## 26S proteasome regulatory subunit 4 homolog B (RPT2B), Arabidopsis thaliana [Q9SL67]

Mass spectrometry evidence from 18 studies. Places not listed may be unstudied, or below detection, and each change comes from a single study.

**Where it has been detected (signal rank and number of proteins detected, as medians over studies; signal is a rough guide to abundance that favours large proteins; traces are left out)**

- leaf epidermis (Arabidopsis thaliana with Fusarium graminearum)  #330 of 3600 (1 study)
- root  #500 of 7600 (3 studies, 390 to 640)
- whole plant  #530 of 4900 (3 studies, 470 to 7100)
- leaf epidermis  #500 of 3700 (1 study)
- leaf  #650 of 3000 (4 studies, 570 to 760)
- seedling (Arabidopsis thaliana with Actinacidiphila bryophytorum)  #660 of 2400 (1 study)
- seedling (Arabidopsis thaliana with Actinacidiphila cocklensis)  #750 of 2400 (1 study)

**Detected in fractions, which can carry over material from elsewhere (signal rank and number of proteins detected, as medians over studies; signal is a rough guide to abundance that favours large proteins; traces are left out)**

- cultured cells, clathrin-coated vesicles  #210 of 3400 (1 study)
- cotyledon, soluble fraction  #260 of 1800 (1 study)
- leaf, membranes  #610 of 2600 (1 study)

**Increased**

- cold (5 °C, 7 days) at low light vs 20 °C at standard light, both with dexamethasone, in leaves of hydroponically grown Arabidopsis thaliana Col-0 wild-type plants: 2.1-fold
- nitrogen starvation vs control with nitrogen, in atg7 knockout, in Arabidopsis thaliana plants: 1.6-fold (n=4)

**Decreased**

- cold (5 °C, 7 days) at low light vs 20 °C at standard light, both with dexamethasone, in leaves of hydroponically grown Arabidopsis thaliana plants carrying dexamethasone-inducible Agrobacterium ipt (DEX:IPT): 1.8-fold

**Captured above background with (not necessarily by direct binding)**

- CASP1-TurboID vs plasma membrane TurboID (SYP122), in streptavidin pull-downs from roots of Arabidopsis thaliana seedlings fed biotin: 5.4-fold (n=3)
- RPT4a pull-down vs untagged Col-0 control, both without ATP, in affinity purifications from Arabidopsis thaliana seedlings: 4-fold (n=3)
- RPT4b pull-down vs untagged Col-0 control, both without ATP, in affinity purifications from Arabidopsis thaliana seedlings: 2.6-fold (n=3)
- PAG1 pull-down vs untagged Col-0 control, both with ATP, in affinity purifications from Arabidopsis thaliana seedlings: 3.5-fold (n=3)
- RPT4a pull-down vs untagged Col-0 control, both with ATP, in affinity purifications from Arabidopsis thaliana seedlings: 8-fold (n=3)